## Bacteroides thetaiotaomicron BT_3520 (SusD homolog)

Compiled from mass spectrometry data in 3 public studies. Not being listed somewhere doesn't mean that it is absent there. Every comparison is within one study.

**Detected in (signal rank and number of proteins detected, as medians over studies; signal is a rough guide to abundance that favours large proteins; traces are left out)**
cultured cells  rank 1200 of 1800 (2 studies, 820 to 1500)

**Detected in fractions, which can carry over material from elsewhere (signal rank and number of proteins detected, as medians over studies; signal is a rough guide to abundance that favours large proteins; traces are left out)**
cultured cells, outer membrane vesicles  rank 230 of 760 (1 study)

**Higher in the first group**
ppGpp0 in rokA deletion vs rokA deletion alone [whole cells of Bacteroides thetaiotaomicron VPI-5482]: 1.6× (n=5)

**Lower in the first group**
glucose-6-phosphate dehydrogenase (BT1221) deletion vs wild type [outer membrane vesicles from cultures of Bacteroides thetaiotaomicron VPI-5482]: 2.2× (n=5)
BT1221 (G6PDH) deletion vs wild type [whole cells of Bacteroides thetaiotaomicron VPI-5482]: quantified only in wild type (n=6)
rokA (glucokinase) deletion vs wild type [whole cells of Bacteroides thetaiotaomicron VPI-5482]: 1.7× (n=5)